Peroxisomal membrane protein 11B (PEX11B), Bos taurus

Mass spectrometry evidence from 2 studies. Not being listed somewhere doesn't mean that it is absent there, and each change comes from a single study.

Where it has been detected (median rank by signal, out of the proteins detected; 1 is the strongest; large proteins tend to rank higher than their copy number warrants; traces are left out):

- kidney; rank 2100 of 5200 (1 study)
- myoblasts; rank 3000 of 4800 (1 study)

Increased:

- conventional differentiation medium vs undifferentiated myoblasts in myoblast medium [primary bovine myoblast lines derived from skeletal muscle and expanded in culture]: 1.4x (n=2)